**TG 18:3_32:2**

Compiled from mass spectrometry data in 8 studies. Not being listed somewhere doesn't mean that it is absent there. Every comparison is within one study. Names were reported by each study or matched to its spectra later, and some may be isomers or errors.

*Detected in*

  blood plasma (Homo sapiens) [3 studies]
  liver (Mus musculus) [2 studies]
  blood serum (Homo sapiens) [1 study]
  umbilical cord blood plasma (Homo sapiens) [1 study]
  liver tumor (Mus musculus) [1 study]
  white adipose tissue (Myotis lucifugus) [1 study]

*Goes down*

  liver of adult male mice; chronic 10% CCl4 vs olive oil control: 2.4x (n=6)